**BFR2 Protein BFR2 in Saccharomyces cerevisiae**

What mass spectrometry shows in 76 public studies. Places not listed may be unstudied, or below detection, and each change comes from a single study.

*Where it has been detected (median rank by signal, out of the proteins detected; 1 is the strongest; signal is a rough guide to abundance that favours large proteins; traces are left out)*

- cultured cells — rank 1100 of 3400 (64 studies, middle half 800 to 1600)
- colonies — rank 1300 of 2500 (1 study)

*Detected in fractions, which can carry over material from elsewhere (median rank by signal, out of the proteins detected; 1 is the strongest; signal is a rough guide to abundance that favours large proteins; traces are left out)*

- cultured cells, chromatin — rank 370 of 4300 (2 studies, 260 to 480)
- cultured cells, crude membranes — rank 420 of 3500 (1 study)
- cultured cells, 78,000 g pellet — rank 500 of 2800 (1 study)
- cultured cells, 24,000 g pellet — rank 680 of 3400 (1 study)
- cultured cells, soluble fraction — rank 630 of 2700 (1 study)
- cultured cells, ribosomes — rank 530 of 1900 (1 study)
- cultured cells, insoluble fraction — rank 790 of 3200 (1 study)
- cultured cells, mitochondria — rank 830 of 3000 (1 study)
- cultured cells, 12,000 g pellet — rank 1000 of 3600 (1 study)
- cultured cells, nucleus — rank 990 of 3400 (1 study)

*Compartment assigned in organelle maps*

- nucleus — yeast cells

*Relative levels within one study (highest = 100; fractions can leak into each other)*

- fractions of cultured cells: crude membranes 100, ER membranes, Rtn1 immunoisolation 94, whole 75, carbonate-washed membranes 31
- fractions of cultured cells: 78,000 g pellet 100, 24,000 g pellet 83, 12,000 g pellet 56, 1,000 g pellet 50, down to 3,000 g pellet 34

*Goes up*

- Saccharomyces cerevisiae cells | 2 h recovery vs YPE growth, wild type | 1.9x (n=3)

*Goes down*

- wild-type Saccharomyces cerevisiae cells grown in SCD medium | tunicamycin (4 h) vs untreated | 2x (n=4)
- soluble fraction of Saccharomyces cerevisiae cultures | 42 °C for 30 min vs 25 °C | 1.8x (n=6)
- soluble fraction of Saccharomyces cerevisiae cultures | 46 °C for 10 min vs 25 °C | 2.4x (n=3)
- soluble fraction of Saccharomyces cerevisiae cultures | 46 °C for 30 min vs 25 °C | 10x (n=3)
- chromatin fraction of alpha-factor G1-arrested Saccharomyces cerevisiae cells | Zeocin vs untreated, in wild-type cells | 2.4x (n=3)
- Saccharomyces cerevisiae cells | 42 °C for 60 min vs 25 °C, wild type | 1.7x (n=3)
- Saccharomyces cerevisiae cells | 42 °C for 60 min vs 25 °C, Hsf1-depleted Msn2/4-deleted cells | 3x (n=3)
- Saccharomyces cerevisiae cells | Hsf1 depletion with Msn2/Msn4 deletion vs wild type, at 42 °C for 60 min | 1.9x (n=3)
- whole-cell homogenate of Saccharomyces cerevisiae (strain SSY122) cells grown in SCD medium | 2 ug/ml tunicamycin (3 h) vs untreated | 1.8x (n=3)
- Saccharomyces cerevisiae cells | ethanol vs glucose as carbon source, wild type | 1.9x (n=4)

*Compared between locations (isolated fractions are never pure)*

- high-speed sedimentation fractions of cross-linked lysate of Saccharomyces cerevisiae cells expressing Myc-tagged Tpk3 | pellet vs supernatant fraction, unstressed | quantified only in pellet unstressed (n=3)
- Saccharomyces cerevisiae cells expressing Elo3 bait grown in SCD complete medium | Elo3-isolated ER membranes vs whole cell lysate | 2.2x lower (n=3)
- Saccharomyces cerevisiae cells expressing Rtn1 bait grown in SCD complete medium | Rtn1-isolated ER membranes vs whole cell lysate | 2.3x lower (n=3)

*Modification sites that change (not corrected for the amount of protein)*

- S10 phosphorylation (Q06631): Saccharomyces cerevisiae cells grown in SD medium | heat shock vs exponential growth, both untreated | 7.5x higher (n=3)
- S10 phosphorylation (Q06631): Saccharomyces cerevisiae wild-type cells grown in synthetic dextrose complete medium | nitrogen starvation vs exponential growth, wild type | 1.9x lower (n=6)
- S372 phosphorylation (Q06631): Saccharomyces cerevisiae BY4741 cells | starvation vs exponential growth | 2.7x lower (n=2)
- S379 phosphorylation (Q06631): Saccharomyces cerevisiae cells grown in SD medium | 8 days of starvation vs exponential growth, both untreated | 2.4x lower (n=3)
- S41 phosphorylation (Q06631): Saccharomyces cerevisiae cells grown in SD medium | 8 days of starvation vs exponential growth, both untreated | 4.3x lower (n=3)
- S44 phosphorylation (Q06631): Saccharomyces cerevisiae cells grown in synthetic dextrose complete medium | rapamycin for 1 h vs untreated, in npr1 deletion cells | 2.3x lower (n=3)
- S44 phosphorylation (Q06631): Saccharomyces cerevisiae cells grown in SD medium | 8 days of starvation vs exponential growth, both untreated | 4.8x lower (n=3)
- S44 phosphorylation (Q06631): Saccharomyces cerevisiae wild-type cells grown in synthetic dextrose complete medium | nitrogen starvation vs exponential growth, wild type | 1.6x lower (n=6)
- T348 phosphorylation (Q06631): Saccharomyces cerevisiae cells grown in synthetic dextrose complete medium | rapamycin for 1 h vs untreated, in npr1 deletion cells | 1.9x lower (n=3)
- T348 phosphorylation (Q06631): Saccharomyces cerevisiae wild-type cells grown in synthetic dextrose complete medium | nitrogen starvation vs exponential growth, wild type | 3.4x lower (n=6)